**SPTLC1 – Serine palmitoyltransferase long chain base subunit 1 in Sus scrofa [F1RN05]**

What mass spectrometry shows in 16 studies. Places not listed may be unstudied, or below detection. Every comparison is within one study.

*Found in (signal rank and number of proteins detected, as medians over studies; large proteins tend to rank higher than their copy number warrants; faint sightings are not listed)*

- endometrium: no. 650 of 5100 (1 study)
- oocytes: no. 410 of 1700 (1 study)
- pancreatic ductal organoids: no. 1000 of 8300 (1 study)
- anterior pituitary cells: no. 910 of 6400 (1 study)
- stomach fundus: no. 600 of 2400 (1 study)
- ileum: no. 800 of 3300 (1 study)
- jejunum: no. 1100 of 3500 (1 study)
- IPEC-J2 cells (Sus scrofa with Salmonella enterica): no. 930 of 2100 (1 study)
- pancreas: no. 1800 of 6500 (2 studies, 1700 to 1900)
- lung: no. 1600 of 4600 (1 study)
- lung: no. 2000 of 6100 (1 study)
- granulosa cells: no. 1700 of 3700 (2 studies, 900 to 2400)
- cecum: no. 1800 of 3500 (1 study)
- IPEC-J2 cells: no. 1400 of 2000 (1 study)
- proximal colon: no. 1800 of 3500 (1 study)
- distal colon: no. 1900 of 3200 (1 study)
- duodenum: no. 2100 of 3500 (1 study)
- stomach pylorus: no. 2000 of 3000 (1 study)
- kidney: no. 2100 of 3300 (1 study)
- lung lower lobe: no. 2200 of 3200 (1 study)
- liver: no. 3100 of 5600 (1 study)

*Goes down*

- 240 days vs 60 days of age [backfat of Ningxiang barrow pigs]: 1.3x (n=3)